Title: Staphylococcus aureus drp35 (Lactonase drp35) [Q2FUS8]

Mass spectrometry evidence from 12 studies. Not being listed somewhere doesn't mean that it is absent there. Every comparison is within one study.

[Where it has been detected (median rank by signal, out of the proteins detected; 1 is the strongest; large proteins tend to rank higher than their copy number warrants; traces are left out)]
• cultured cells [no. 560 of 1500 (10 studies, middle half 380 to 690)]

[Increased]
• Staphylococcus aureus strain BPH2819 cultured cells; pooled human serum (2 h) vs RPMI 1640 medium (2 h): 3× (n=6)
• Staphylococcus aureus USA300 JE2 strains grown in Mueller-Hinton broth; monensin-resistant mutant 1 vs susceptible parent strain: 1.7× (n=2)
• Staphylococcus aureus USA300 JE2 strains grown in Mueller-Hinton broth; monensin-resistant mutant 2 vs susceptible parent strain: 1.3× (n=2)
• Staphylococcus aureus USA300 JE2 strains grown in Mueller-Hinton broth; monensin-resistant mutant 3 vs susceptible parent strain: 1.6× (n=2)
• Staphylococcus aureus NCTC 8325 cultures in exponential growth phase; 0.39 µM I16 vs DMSO, exponential phase: 1.6× (n=3)
• Staphylococcus aureus NCTC 8325 cultures in exponential growth phase; 3.13 µM I16 vs DMSO, exponential phase: 6.2× (n=3)
• Staphylococcus aureus NCTC 8325 cultures in stationary growth phase; 3.13 µM I16 vs DMSO, stationary phase: 3.9× (n=3)
• Staphylococcus aureus USA300 Lac (JE2) cells; 6 µM L15 (5 h) vs DMSO: 2.4× (n=4)
• cells of Staphylococcus aureus USA300 LAC grown in TSB; 6 h vs 3 h of growth: 6.1× (n=4)
• cells of Staphylococcus aureus USA300 LAC grown in TSB; 16 h vs 3 h of growth: 9.5× (n=4)
• secreted proteins from Staphylococcus aureus USA300 LAC cultures grown in TSB; 6 h vs 3 h of growth: 1.8× (n=4)

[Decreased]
• Staphylococcus aureus USA300 LAC wild-type cells grown in TSB; 500 µM 2,2-dipyridyl (6 h) vs untreated: 3.2× (n=3)